**KMT5B (Histone-lysine N-methyltransferase KMT5B), Homo sapiens**

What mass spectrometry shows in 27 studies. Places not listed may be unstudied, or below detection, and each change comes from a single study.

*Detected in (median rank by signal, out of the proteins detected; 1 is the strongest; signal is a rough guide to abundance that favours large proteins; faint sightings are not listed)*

SK-MEL-239 cells  #380 of 4700 (1 study)
A549 cells  #4400 of 8400 (2 studies, 2200 to 6600)
D283 Med cells  #5000 of 9600 (1 study)
KBM-7 cells  #4400 of 7500 (1 study)
Merkel cell carcinoma xenograft tumor (Homo sapiens with Mus musculus)  #6200 of 11000 (1 study)
iPSC-derived neural cells  #5500 of 8300 (1 study)
PANC-1 cells  #6000 of 8600 (1 study)
colorectal tumor  #6700 of 10000 (1 study)
Huh7 cells  #7000 of 10000 (2 studies, 6600 to 7500)

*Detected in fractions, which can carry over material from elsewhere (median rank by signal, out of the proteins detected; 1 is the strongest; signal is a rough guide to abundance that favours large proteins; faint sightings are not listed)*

Huh7 cells, nucleus  #450 of 4200 (1 study)

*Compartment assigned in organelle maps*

nucleus  NCI-H1975 cells, NCI-H2009 cells, NCI-H727 cells, HEK293 cells, iNeurons

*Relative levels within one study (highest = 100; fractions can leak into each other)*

HCC1419 cells 100, CAL-51 cells 81, MCF7 cells 81, T47D cells 70, down to BT-20 cells 50
HCC1599 cells 100, MDA-MB-453 cells 79, MDA-MB-468 cells 59, SUM185PE cells 58, down to HCC2157 cells 33

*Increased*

Torin plus ATR inhibitor vs Torin alone [cultured human cells (FamC set)]: 1.4-fold (n=4)
pitavastatin (24 h) vs DMSO, in BRAF-inhibitor resistant cells [human K029A melanoma cells]: 1.8-fold (n=3)
differentiation day 2 (48 h) vs proliferating myoblasts (day -1) [immortalized human KM155C25 skeletal muscle satellite cells]: 1.3-fold (n=3)
3 nM carfilzomib (16 h) vs DMSO [human OPM2 multiple myeloma cells]: 1.5-fold (n=3)

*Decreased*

MG132 vs DMSO in cysteine-free medium [human HEK293T cells]: 1.5-fold (n=4)
chronic BRAF-inhibitor resistant vs parental, both DMSO-treated [human K029A melanoma cells]: 1.4-fold (n=3)
pitavastatin plus GGPP vs pitavastatin alone, in BRAF-inhibitor resistant cells [human K029A melanoma cells]: 1.4-fold (n=3)
RMC-7977 (168 h) vs DMSO [human PANC-1 pancreatic cancer cells]: 1.5-fold (n=3)
5 uM brequinar (24 h) vs DMSO [human PaTu-8902 pancreatic cancer cells]: 1.5-fold (n=3)
500 nM brequinar (7 days) vs DMSO [human PaTu-8902 pancreatic cancer cells]: 1.3-fold (n=3)
5 uM brequinar (7 days) vs DMSO [human PaTu-8902 pancreatic cancer cells]: 1.9-fold (n=3)

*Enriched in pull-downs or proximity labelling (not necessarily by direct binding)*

H3K9me3-targeted ProtA-Turbo vs IgG-targeted control [streptavidin pull-downs after antibody-targeted ProtA-Turbo biotinylation in human U937 cells]: 2.3-fold (n=3)

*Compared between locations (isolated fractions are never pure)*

nucleus vs cytosol, resting cells [Homo sapiens CD4+ T cells]: 7.7-fold higher (n=3)

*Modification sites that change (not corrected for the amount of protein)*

K2 acetylation (Q4FZB7): KANSL2 knockout vs wild type [human JJN3 multiple myeloma cells]: 1.7-fold higher (n=4)
K20 acetylation (Q4FZB7): MS-275 (3 µM, 6 h) vs untreated [human HAP1 cells]: 1.5-fold lower (n=3)
K20 acetylation (Q4FZB7): MS-275 (3 µM, 24 h) vs untreated [human HAP1 cells]: 1.8-fold lower (n=3)